Drosophila melanogaster Uba3 (Nedd8-activating enzyme E1 catalytic subunit)

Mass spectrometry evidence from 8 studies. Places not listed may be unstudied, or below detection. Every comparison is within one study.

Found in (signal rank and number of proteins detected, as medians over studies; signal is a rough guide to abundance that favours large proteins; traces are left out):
preblastoderm embryo extract	rank 1200 of 2500 (1 study)
embryo	rank 1100 of 1600 (1 study)
prepupa	rank 2700 of 6900 (1 study)
S2R+ cells	rank 2300 of 4200 (1 study)
testis	rank 2700 of 5700 (1 study)
larva	rank 2700 of 5000 (1 study)
head	rank 3300 of 5800 (2 studies, 2800 to 3800)

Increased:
dissected guts of adult male Drosophila melanogaster; P. entomophila infection (6 h) vs uninfected: 2.3x (n=5)
dissected guts of adult male Drosophila melanogaster; P. entomophila infection (16 h) vs uninfected: 2.9x (n=5)